## Sus scrofa CRLF3 Cytokine receptor like factor 3

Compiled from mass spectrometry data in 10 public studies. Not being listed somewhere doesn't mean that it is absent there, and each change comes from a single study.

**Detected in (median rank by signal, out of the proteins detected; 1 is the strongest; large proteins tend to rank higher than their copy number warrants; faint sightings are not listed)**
- peripheral blood mononuclear cells | rank 490 of 2800 (1 study)
- lung | rank 1300 of 4600 (1 study)
- lung | rank 2500 of 6100 (1 study)
- airway leukocytes | rank 1600 of 2400 (1 study)
- lung lower lobe | rank 2200 of 3200 (1 study)
- cerebral cortex | rank 2800 of 4600 (1 study)
- right atrium | rank 3500 of 5200 (1 study)
- longissimus dorsi muscle | rank 3500 of 5100 (1 study)
- pancreatic ductal organoids | rank 5100 of 8300 (1 study)
- pancreas | rank 4700 of 6900 (1 study)